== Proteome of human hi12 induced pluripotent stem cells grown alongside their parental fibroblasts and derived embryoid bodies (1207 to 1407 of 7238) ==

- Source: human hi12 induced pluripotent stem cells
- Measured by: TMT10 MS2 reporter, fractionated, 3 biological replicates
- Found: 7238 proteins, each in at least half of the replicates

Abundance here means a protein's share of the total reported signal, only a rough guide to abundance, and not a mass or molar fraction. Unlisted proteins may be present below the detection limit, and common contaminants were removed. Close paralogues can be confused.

{"Rank": 1207, "Gene": "SEC24D", "Name": "Protein transport protein Sec24D", "Abundance (%)": 0.022}
{"Rank": 1208, "Gene": "PPM1B", "Name": "Protein phosphatase 1B", "Abundance (%)": 0.022}
{"Rank": 1209, "Gene": "IWS1", "Name": "Protein IWS1 homolog", "Abundance (%)": 0.022}
{"Rank": 1210, "Gene": "ATP6V1C1", "Name": "V-type proton ATPase subunit C 1", "Abundance (%)": 0.022}
{"Rank": 1211, "Gene": "DDAH1", "Name": "N(G),N(G)-dimethylarginine dimethylaminohydrolase 1", "Abundance (%)": 0.022}
{"Rank": 1212, "Gene": "TGOLN2", "Name": "Trans-Golgi network integral membrane protein 2", "Abundance (%)": 0.022}
{"Rank": 1213, "Gene": "ANXA7", "Name": "Annexin A7", "Abundance (%)": 0.022}
{"Rank": 1214, "Gene": "SCAF1", "Name": "Splicing factor, arginine/serine-rich 19", "Abundance (%)": 0.022}
{"Rank": 1215, "Gene": "RUFY1", "Name": "RUN and FYVE domain-containing protein 1", "Abundance (%)": 0.022}
{"Rank": 1216, "Gene": "CBX2", "Name": "Chromobox protein homolog 2", "Abundance (%)": 0.022}
{"Rank": 1217, "Gene": "RPS14", "Name": "Small ribosomal subunit protein uS11", "Abundance (%)": 0.022}
{"Rank": 1218, "Gene": "MAPRE1", "Name": "Microtubule-associated protein RP/EB family member 1", "Abundance (%)": 0.022}
{"Rank": 1219, "Gene": "NAMPT", "Name": "Nicotinamide phosphoribosyltransferase", "Abundance (%)": 0.022}
{"Rank": 1220, "Gene": "PAPSS1", "Name": "Bifunctional 3'-phosphoadenosine 5'-phosphosulfate synthase 1", "Abundance (%)": 0.022}
{"Rank": 1221, "Gene": "CDCA7L", "Name": "Cell division cycle-associated 7-like protein", "Abundance (%)": 0.022}
{"Rank": 1222, "Gene": "LAS1L", "Name": "Ribosomal biogenesis protein LAS1L", "Abundance (%)": 0.022}
{"Rank": 1223, "Gene": "GRSF1", "Name": "G-rich sequence factor 1", "Abundance (%)": 0.022}
{"Rank": 1224, "Gene": "CRYBG1", "Name": "Beta/gamma crystallin domain-containing protein 1", "Abundance (%)": 0.022}
{"Rank": 1225, "Gene": "PUS7", "Name": "Pseudouridylate synthase 7 homolog", "Abundance (%)": 0.022}
{"Rank": 1226, "Gene": "UBE3A", "Name": "Ubiquitin-protein ligase E3A", "Abundance (%)": 0.022}
{"Rank": 1227, "Gene": "SRFBP1", "Name": "Serum response factor-binding protein 1", "Abundance (%)": 0.022}
{"Rank": 1228, "Gene": "L1RE1", "Name": "LINE-1 retrotransposable element ORF1 protein", "Abundance (%)": 0.022}
{"Rank": 1229, "Gene": "UBAP2", "Name": "Ubiquitin-associated protein 2", "Abundance (%)": 0.022}
{"Rank": 1230, "Gene": "TBC1D15", "Name": "TBC1 domain family member 15", "Abundance (%)": 0.022}
{"Rank": 1231, "Gene": "CAPN1", "Name": "Calpain-1 catalytic subunit", "Abundance (%)": 0.022}
{"Rank": 1232, "Gene": "SEC31A", "Name": "Protein transport protein Sec31A", "Abundance (%)": 0.022}
{"Rank": 1233, "Gene": "RPL35", "Name": "Large ribosomal subunit protein uL29", "Abundance (%)": 0.022}
{"Rank": 1234, "Gene": "DPYSL5", "Name": "Dihydropyrimidinase-related protein 5", "Abundance (%)": 0.022}
{"Rank": 1235, "Gene": "ZNF217", "Name": "Zinc finger protein 217", "Abundance (%)": 0.022}
{"Rank": 1236, "Gene": "PSMB7", "Name": "Proteasome subunit beta type-7", "Abundance (%)": 0.022}
{"Rank": 1237, "Gene": "COPS3", "Name": "COP9 signalosome complex subunit 3", "Abundance (%)": 0.022}
{"Rank": 1238, "Gene": "COTL1", "Name": "Coactosin-like protein", "Abundance (%)": 0.022}
{"Rank": 1239, "Gene": "SKP1", "Name": "S-phase kinase-associated protein 1", "Abundance (%)": 0.022}
{"Rank": 1240, "Gene": "ECT2", "Name": "Protein ECT2", "Abundance (%)": 0.022}
{"Rank": 1241, "Gene": "MYL6", "Name": "Myosin light polypeptide 6", "Abundance (%)": 0.022}
{"Rank": 1242, "Gene": "PPP6C", "Name": "Serine/threonine-protein phosphatase 6 catalytic subunit", "Abundance (%)": 0.022}
{"Rank": 1243, "Gene": "NOL11", "Name": "Nucleolar protein 11", "Abundance (%)": 0.022}
{"Rank": 1244, "Gene": "PRPF19", "Name": "Pre-mRNA-processing factor 19", "Abundance (%)": 0.022}
{"Rank": 1245, "Gene": "ACTL6A", "Name": "Actin-like protein 6A", "Abundance (%)": 0.022}
{"Rank": 1246, "Gene": "NUP210", "Name": "Nuclear pore membrane glycoprotein 210", "Abundance (%)": 0.022}
{"Rank": 1247, "Gene": "SLC25A5", "Name": "ADP/ATP translocase 2", "Abundance (%)": 0.022}
{"Rank": 1248, "Gene": "LRRC59", "Name": "Leucine-rich repeat-containing protein 59", "Abundance (%)": 0.022}
{"Rank": 1249, "Gene": "PMM2", "Name": "Phosphomannomutase 2", "Abundance (%)": 0.022}
{"Rank": 1250, "Gene": "HMGCR", "Name": "3-hydroxy-3-methylglutaryl-coenzyme A reductase", "Abundance (%)": 0.022}
{"Rank": 1251, "Gene": "PUS1", "Name": "Pseudouridylate synthase 1 homolog", "Abundance (%)": 0.022}
{"Rank": 1252, "Gene": "PSME3", "Name": "Proteasome activator complex subunit 3", "Abundance (%)": 0.022}
{"Rank": 1253, "Gene": "ELP2", "Name": "Elongator complex protein 2", "Abundance (%)": 0.022}
{"Rank": 1254, "Gene": "UBE2L3/UBE2L5", "Name": "Ubiquitin-conjugating enzyme E2 L3", "Abundance (%)": 0.022}
{"Rank": 1255, "Gene": "AGO2", "Name": "Protein argonaute-2", "Abundance (%)": 0.022}
{"Rank": 1256, "Gene": "POLR1B", "Name": "DNA-directed RNA polymerase I subunit RPA2", "Abundance (%)": 0.022}
{"Rank": 1257, "Gene": "SEPTIN2", "Name": "Septin-2", "Abundance (%)": 0.022}
{"Rank": 1258, "Gene": "TBCD", "Name": "Tubulin-specific chaperone D", "Abundance (%)": 0.022}
{"Rank": 1259, "Gene": "SDHA", "Name": "Succinate dehydrogenase [ubiquinone] flavoprotein subunit, mitochondrial", "Abundance (%)": 0.022}
{"Rank": 1260, "Gene": "SPAG5", "Name": "Sperm-associated antigen 5", "Abundance (%)": 0.022}
{"Rank": 1261, "Gene": "SPEN", "Name": "Msx2-interacting protein", "Abundance (%)": 0.022}
{"Rank": 1262, "Gene": "CAB39", "Name": "Calcium-binding protein 39", "Abundance (%)": 0.022}
{"Rank": 1263, "Gene": "PTPN11", "Name": "Tyrosine-protein phosphatase non-receptor type 11", "Abundance (%)": 0.022}
{"Rank": 1264, "Gene": "CNP", "Name": "2',3'-cyclic-nucleotide 3'-phosphodiesterase", "Abundance (%)": 0.022}
{"Rank": 1265, "Gene": "HOOK2", "Name": "Protein Hook homolog 2", "Abundance (%)": 0.022}
{"Rank": 1266, "Gene": "UGDH", "Name": "UDP-glucose 6-dehydrogenase", "Abundance (%)": 0.022}
{"Rank": 1267, "Gene": "HTT", "Name": "Huntingtin", "Abundance (%)": 0.022}
{"Rank": 1268, "Gene": "GLRX3", "Name": "Glutaredoxin-3", "Abundance (%)": 0.022}
{"Rank": 1269, "Gene": "POLE", "Name": "DNA polymerase epsilon catalytic subunit A", "Abundance (%)": 0.022}
{"Rank": 1270, "Gene": "COPB1", "Name": "Coatomer subunit beta", "Abundance (%)": 0.022}
{"Rank": 1271, "Gene": "SNRPA1", "Name": "U2 small nuclear ribonucleoprotein A'", "Abundance (%)": 0.022}
{"Rank": 1272, "Gene": "SRPRA", "Name": "Signal recognition particle receptor subunit alpha", "Abundance (%)": 0.022}
{"Rank": 1273, "Gene": "COG4", "Name": "Conserved oligomeric Golgi complex subunit 4", "Abundance (%)": 0.022}
{"Rank": 1274, "Gene": "TSN", "Name": "Translin", "Abundance (%)": 0.021}
{"Rank": 1275, "Gene": "HEXB", "Name": "Beta-hexosaminidase subunit beta", "Abundance (%)": 0.021}
{"Rank": 1276, "Gene": "IARS2", "Name": "Isoleucine--tRNA ligase, mitochondrial", "Abundance (%)": 0.021}
{"Rank": 1277, "Gene": "NPLOC4", "Name": "Nuclear protein localization protein 4 homolog", "Abundance (%)": 0.021}
{"Rank": 1278, "Gene": "TRRAP", "Name": "Transformation/transcription domain-associated protein", "Abundance (%)": 0.021}
{"Rank": 1279, "Gene": "AK4", "Name": "Adenylate kinase 4, mitochondrial", "Abundance (%)": 0.021}
{"Rank": 1280, "Gene": "RRP15", "Name": "RRP15-like protein", "Abundance (%)": 0.021}
{"Rank": 1281, "Gene": "EPS15L1", "Name": "Epidermal growth factor receptor substrate 15-like 1", "Abundance (%)": 0.021}
{"Rank": 1282, "Gene": "TXNDC5", "Name": "Thioredoxin domain-containing protein 5", "Abundance (%)": 0.021}
{"Rank": 1283, "Gene": "VPS35", "Name": "Vacuolar protein sorting-associated protein 35", "Abundance (%)": 0.021}
{"Rank": 1284, "Gene": "PALS2", "Name": "Protein PALS2", "Abundance (%)": 0.021}
{"Rank": 1285, "Gene": "HERC2", "Name": "E3 ubiquitin-protein ligase HERC2", "Abundance (%)": 0.021}
{"Rank": 1286, "Gene": "CMTR1", "Name": "Cap-specific mRNA (nucleoside-2'-O-)-methyltransferase 1", "Abundance (%)": 0.021}
{"Rank": 1287, "Gene": "NAA35", "Name": "N-alpha-acetyltransferase 35, NatC auxiliary subunit", "Abundance (%)": 0.021}
{"Rank": 1288, "Gene": "TEX10", "Name": "Testis-expressed protein 10", "Abundance (%)": 0.021}
{"Rank": 1289, "Gene": "ATXN10", "Name": "Ataxin-10", "Abundance (%)": 0.021}
{"Rank": 1290, "Gene": "RPSA", "Name": "Small ribosomal subunit protein uS2", "Abundance (%)": 0.021}
{"Rank": 1291, "Gene": "UFL1", "Name": "E3 UFM1-protein ligase 1", "Abundance (%)": 0.021}
{"Rank": 1292, "Gene": "CTNNB1", "Name": "Catenin beta-1", "Abundance (%)": 0.021}
{"Rank": 1293, "Gene": "ITGAV", "Name": "Integrin alpha-V", "Abundance (%)": 0.021}
{"Rank": 1294, "Gene": "NAA50", "Name": "N-alpha-acetyltransferase 50", "Abundance (%)": 0.021}
{"Rank": 1295, "Gene": "HLTF", "Name": "Helicase-like transcription factor", "Abundance (%)": 0.021}
{"Rank": 1296, "Gene": "DYNC1LI2", "Name": "Cytoplasmic dynein 1 light intermediate chain 2", "Abundance (%)": 0.021}
{"Rank": 1297, "Gene": "ARFGAP1", "Name": "ADP-ribosylation factor GTPase-activating protein 1", "Abundance (%)": 0.021}
{"Rank": 1298, "Gene": "WDR75", "Name": "WD repeat-containing protein 75", "Abundance (%)": 0.021}
{"Rank": 1299, "Gene": "RPL21", "Name": "Large ribosomal subunit protein eL21", "Abundance (%)": 0.021}
{"Rank": 1300, "Gene": "SMAD4", "Name": "Mothers against decapentaplegic homolog 4", "Abundance (%)": 0.021}
{"Rank": 1301, "Gene": "CDC42", "Name": "Cell division control protein 42 homolog", "Abundance (%)": 0.021}
{"Rank": 1302, "Gene": "TRMT5", "Name": "tRNA (guanine(37)-N(1))-methyltransferase", "Abundance (%)": 0.021}
{"Rank": 1303, "Gene": "NCOA5", "Name": "Nuclear receptor coactivator 5", "Abundance (%)": 0.021}
{"Rank": 1304, "Gene": "RPL27", "Name": "Large ribosomal subunit protein eL27", "Abundance (%)": 0.021}
{"Rank": 1305, "Gene": "TAGLN2", "Name": "Transgelin-2", "Abundance (%)": 0.021}
{"Rank": 1306, "Gene": "FMNL2", "Name": "Formin-like protein 2", "Abundance (%)": 0.021}
{"Rank": 1307, "Gene": "GATAD2A", "Name": "Transcriptional repressor p66-alpha", "Abundance (%)": 0.021}
{"Rank": 1308, "Gene": "SMC6", "Name": "Structural maintenance of chromosomes protein 6", "Abundance (%)": 0.021}
{"Rank": 1309, "Gene": "ATP6V1B2", "Name": "V-type proton ATPase subunit B, brain isoform", "Abundance (%)": 0.021}
{"Rank": 1310, "Gene": "MRPL39", "Name": "Large ribosomal subunit protein mL39", "Abundance (%)": 0.021}
{"Rank": 1311, "Gene": "PFDN2", "Name": "Prefoldin subunit 2", "Abundance (%)": 0.021}
{"Rank": 1312, "Gene": "NNT", "Name": "NAD(P) transhydrogenase, mitochondrial", "Abundance (%)": 0.021}
{"Rank": 1313, "Gene": "DKC1", "Name": "H/ACA ribonucleoprotein complex subunit DKC1", "Abundance (%)": 0.021}
{"Rank": 1314, "Gene": "TES", "Name": "Testin", "Abundance (%)": 0.021}
{"Rank": 1315, "Gene": "NAP1L4", "Name": "Nucleosome assembly protein 1-like 4", "Abundance (%)": 0.021}
{"Rank": 1316, "Gene": "IDE", "Name": "Insulin-degrading enzyme", "Abundance (%)": 0.021}
{"Rank": 1317, "Gene": "OSBPL8", "Name": "Oxysterol-binding protein-related protein 8", "Abundance (%)": 0.021}
{"Rank": 1318, "Gene": "MGA", "Name": "MAX gene-associated protein", "Abundance (%)": 0.021}
{"Rank": 1319, "Gene": "PAF1", "Name": "RNA polymerase II-associated factor 1 homolog", "Abundance (%)": 0.021}
{"Rank": 1320, "Gene": "PGM2", "Name": "Phosphopentomutase", "Abundance (%)": 0.021}
{"Rank": 1321, "Gene": "COPS4", "Name": "COP9 signalosome complex subunit 4", "Abundance (%)": 0.021}
{"Rank": 1322, "Gene": "CEP290", "Name": "Centrosomal protein of 290 kDa", "Abundance (%)": 0.021}
{"Rank": 1323, "Gene": "NCAPG", "Name": "Condensin complex subunit 3", "Abundance (%)": 0.021}
{"Rank": 1324, "Gene": "SPECC1", "Name": "Cytospin-B", "Abundance (%)": 0.021}
{"Rank": 1325, "Gene": "STAT3", "Name": "Signal transducer and activator of transcription 3", "Abundance (%)": 0.021}
{"Rank": 1326, "Gene": "SLC2A3/SLC2A14", "Name": "Solute carrier family 2, facilitated glucose transporter member 3", "Abundance (%)": 0.021}
{"Rank": 1327, "Gene": "FEN1", "Name": "Flap endonuclease 1", "Abundance (%)": 0.021}
{"Rank": 1328, "Gene": "THUMPD1", "Name": "THUMP domain-containing protein 1", "Abundance (%)": 0.021}
{"Rank": 1329, "Gene": "SARS2", "Name": "Serine--tRNA ligase, mitochondrial", "Abundance (%)": 0.021}
{"Rank": 1330, "Gene": "LSG1", "Name": "Large subunit GTPase 1 homolog", "Abundance (%)": 0.021}
{"Rank": 1331, "Gene": "BTAF1", "Name": "TATA-binding protein-associated factor 172", "Abundance (%)": 0.021}
{"Rank": 1332, "Gene": "U2AF2", "Name": "Splicing factor U2AF 65 kDa subunit", "Abundance (%)": 0.021}
{"Rank": 1333, "Gene": "CCDC88C", "Name": "Protein Daple", "Abundance (%)": 0.021}
{"Rank": 1334, "Gene": "IGF2BP2", "Name": "Insulin-like growth factor 2 mRNA-binding protein 2", "Abundance (%)": 0.021}
{"Rank": 1335, "Gene": "CORO7", "Name": "Coronin-7", "Abundance (%)": 0.021}
{"Rank": 1336, "Gene": "SEH1L", "Name": "Nucleoporin SEH1", "Abundance (%)": 0.021}
{"Rank": 1337, "Gene": "GTF3C3", "Name": "General transcription factor 3C polypeptide 3", "Abundance (%)": 0.021}
{"Rank": 1338, "Gene": "RAD23B", "Name": "UV excision repair protein RAD23 homolog B", "Abundance (%)": 0.021}
{"Rank": 1339, "Gene": "WBP11", "Name": "WW domain-binding protein 11", "Abundance (%)": 0.021}
{"Rank": 1340, "Gene": "DHX38", "Name": "Pre-mRNA-splicing factor ATP-dependent RNA helicase PRP16", "Abundance (%)": 0.021}
{"Rank": 1341, "Gene": "CALU", "Name": "Calumenin", "Abundance (%)": 0.021}
{"Rank": 1342, "Gene": "SNRPN", "Name": "Small nuclear ribonucleoprotein-associated protein N", "Abundance (%)": 0.021}
{"Rank": 1343, "Gene": "UACA", "Name": "Uveal autoantigen with coiled-coil domains and ankyrin repeats", "Abundance (%)": 0.021}
{"Rank": 1344, "Gene": "ATP5PD", "Name": "ATP synthase peripheral stalk subunit d, mitochondrial", "Abundance (%)": 0.021}
{"Rank": 1345, "Gene": "SH3GLB2", "Name": "Endophilin-B2", "Abundance (%)": 0.021}
{"Rank": 1346, "Gene": "PGM1", "Name": "Phosphoglucomutase-1", "Abundance (%)": 0.021}
{"Rank": 1347, "Gene": "DDX50", "Name": "ATP-dependent RNA helicase DDX50", "Abundance (%)": 0.021}
{"Rank": 1348, "Gene": "UQCRC1", "Name": "Cytochrome b-c1 complex subunit 1, mitochondrial", "Abundance (%)": 0.021}
{"Rank": 1349, "Gene": "ECHDC1", "Name": "Ethylmalonyl-CoA decarboxylase", "Abundance (%)": 0.02}
{"Rank": 1350, "Gene": "DHX37", "Name": "Probable ATP-dependent RNA helicase DHX37", "Abundance (%)": 0.02}
{"Rank": 1351, "Gene": "ARID2", "Name": "AT-rich interactive domain-containing protein 2", "Abundance (%)": 0.02}
{"Rank": 1352, "Gene": "ZPR1", "Name": "Zinc finger protein ZPR1", "Abundance (%)": 0.02}
{"Rank": 1353, "Gene": "RALBP1", "Name": "RalA-binding protein 1", "Abundance (%)": 0.02}
{"Rank": 1354, "Gene": "SGTA", "Name": "Small glutamine-rich tetratricopeptide repeat-containing protein alpha", "Abundance (%)": 0.02}
{"Rank": 1355, "Gene": "SPTLC1", "Name": "Serine palmitoyltransferase 1", "Abundance (%)": 0.02}
{"Rank": 1356, "Gene": "NXF1", "Name": "Nuclear RNA export factor 1", "Abundance (%)": 0.02}
{"Rank": 1357, "Gene": "NAV2", "Name": "Neuron navigator 2", "Abundance (%)": 0.02}
{"Rank": 1358, "Gene": "ALDH16A1", "Name": "Aldehyde dehydrogenase family 16 member A1", "Abundance (%)": 0.02}
{"Rank": 1359, "Gene": "WDR44", "Name": "WD repeat-containing protein 44", "Abundance (%)": 0.02}
{"Rank": 1360, "Gene": "VPS4A", "Name": "Vacuolar protein sorting-associated protein 4A", "Abundance (%)": 0.02}
{"Rank": 1361, "Gene": "SEPTIN11", "Name": "Septin-11", "Abundance (%)": 0.02}
{"Rank": 1362, "Gene": "ACSL3", "Name": "Fatty acid CoA ligase Acsl3", "Abundance (%)": 0.02}
{"Rank": 1363, "Gene": "KIF21A", "Name": "Kinesin-like protein KIF21A", "Abundance (%)": 0.02}
{"Rank": 1364, "Gene": "SMPDL3B", "Name": "Acid sphingomyelinase-like phosphodiesterase 3b", "Abundance (%)": 0.02}
{"Rank": 1365, "Gene": "DIAPH3", "Name": "Protein diaphanous homolog 3", "Abundance (%)": 0.02}
{"Rank": 1366, "Gene": "DDX47", "Name": "Probable ATP-dependent RNA helicase DDX47", "Abundance (%)": 0.02}
{"Rank": 1367, "Gene": "AP3D1", "Name": "AP-3 complex subunit delta-1", "Abundance (%)": 0.02}
{"Rank": 1368, "Gene": "ASMTL", "Name": "Probable bifunctional dTTP/UTP pyrophosphatase/methyltransferase protein", "Abundance (%)": 0.02}
{"Rank": 1369, "Gene": "GNAS", "Name": "Guanine nucleotide-binding protein G(s) subunit alpha isoforms short", "Abundance (%)": 0.02}
{"Rank": 1370, "Gene": "PKP2", "Name": "Plakophilin-2", "Abundance (%)": 0.02}
{"Rank": 1371, "Gene": "EIF2B4", "Name": "Translation initiation factor eIF2B subunit delta", "Abundance (%)": 0.02}
{"Rank": 1372, "Gene": "TNIK", "Name": "TRAF2 and NCK-interacting protein kinase", "Abundance (%)": 0.02}
{"Rank": 1373, "Gene": "PITRM1", "Name": "Presequence protease, mitochondrial", "Abundance (%)": 0.02}
{"Rank": 1374, "Gene": "KHDRBS1", "Name": "KH domain-containing, RNA-binding, signal transduction-associated protein 1", "Abundance (%)": 0.02}
{"Rank": 1375, "Gene": "DUT", "Name": "Deoxyuridine 5'-triphosphate nucleotidohydrolase, mitochondrial", "Abundance (%)": 0.02}
{"Rank": 1376, "Gene": "GRPEL1", "Name": "GrpE protein homolog 1, mitochondrial", "Abundance (%)": 0.02}
{"Rank": 1377, "Gene": "FADS2", "Name": "Acyl-CoA 6-desaturase", "Abundance (%)": 0.02}
{"Rank": 1378, "Gene": "FSTL1", "Name": "Follistatin-related protein 1", "Abundance (%)": 0.02}
{"Rank": 1379, "Gene": "SKIC3", "Name": "Superkiller complex protein 3", "Abundance (%)": 0.02}
{"Rank": 1380, "Gene": "RABGAP1", "Name": "Rab GTPase-activating protein 1", "Abundance (%)": 0.02}
{"Rank": 1381, "Gene": "SIRT1", "Name": "NAD-dependent protein deacetylase sirtuin-1", "Abundance (%)": 0.02}
{"Rank": 1382, "Gene": "STUB1", "Name": "E3 ubiquitin-protein ligase CHIP", "Abundance (%)": 0.02}
{"Rank": 1383, "Gene": "GPKOW", "Name": "G-patch domain and KOW motifs-containing protein", "Abundance (%)": 0.02}
{"Rank": 1384, "Gene": "CCDC124", "Name": "Coiled-coil domain-containing protein 124", "Abundance (%)": 0.02}
{"Rank": 1385, "Gene": "CNOT3", "Name": "CCR4-NOT transcription complex subunit 3", "Abundance (%)": 0.02}
{"Rank": 1386, "Gene": "TTC39C", "Name": "Tetratricopeptide repeat protein 39C", "Abundance (%)": 0.02}
{"Rank": 1387, "Gene": "ASH2L", "Name": "Set1/Ash2 histone methyltransferase complex subunit ASH2", "Abundance (%)": 0.02}
{"Rank": 1388, "Gene": "TOMM34", "Name": "Mitochondrial import receptor subunit TOM34", "Abundance (%)": 0.02}
{"Rank": 1389, "Gene": "DNAJC11", "Name": "DnaJ homolog subfamily C member 11", "Abundance (%)": 0.02}
{"Rank": 1390, "Gene": "ARGLU1", "Name": "Arginine and glutamate-rich protein 1", "Abundance (%)": 0.02}
{"Rank": 1391, "Gene": "DFFA", "Name": "DNA fragmentation factor subunit alpha", "Abundance (%)": 0.02}
{"Rank": 1392, "Gene": "DDX20", "Name": "Probable ATP-dependent RNA helicase DDX20", "Abundance (%)": 0.02}
{"Rank": 1393, "Gene": "ZNF622", "Name": "Cytoplasmic 60S subunit biogenesis factor ZNF622", "Abundance (%)": 0.02}
{"Rank": 1394, "Gene": "EHD4", "Name": "EH domain-containing protein 4", "Abundance (%)": 0.02}
{"Rank": 1395, "Gene": "GALNT2", "Name": "Polypeptide N-acetylgalactosaminyltransferase 2", "Abundance (%)": 0.02}
{"Rank": 1396, "Gene": "SMARCD1", "Name": "SWI/SNF-related matrix-associated actin-dependent regulator of chromatin subfamily D member 1", "Abundance (%)": 0.02}
{"Rank": 1397, "Gene": "RNPEP", "Name": "Aminopeptidase B", "Abundance (%)": 0.02}
{"Rank": 1398, "Gene": "SLC16A1", "Name": "Monocarboxylate transporter 1", "Abundance (%)": 0.02}
{"Rank": 1399, "Gene": "KDM2B", "Name": "Lysine-specific demethylase 2B", "Abundance (%)": 0.02}
{"Rank": 1400, "Gene": "ANKFY1", "Name": "Rabankyrin-5", "Abundance (%)": 0.02}
{"Rank": 1401, "Gene": "MSH3", "Name": "DNA mismatch repair protein Msh3", "Abundance (%)": 0.02}
{"Rank": 1402, "Gene": "STT3A", "Name": "Dolichyl-diphosphooligosaccharide--protein glycosyltransferase subunit STT3A", "Abundance (%)": 0.02}
{"Rank": 1403, "Gene": "NUF2", "Name": "Kinetochore protein Nuf2", "Abundance (%)": 0.02}
{"Rank": 1404, "Gene": "NMD3", "Name": "60S ribosomal export protein NMD3", "Abundance (%)": 0.02}
{"Rank": 1405, "Gene": "UTP4", "Name": "U3 small nucleolar RNA-associated protein 4 homolog", "Abundance (%)": 0.02}
{"Rank": 1406, "Gene": "PDLIM5", "Name": "PDZ and LIM domain protein 5", "Abundance (%)": 0.02}
{"Rank": 1407, "Gene": "ZMPSTE24", "Name": "CAAX prenyl protease 1 homolog", "Abundance (%)": 0.02}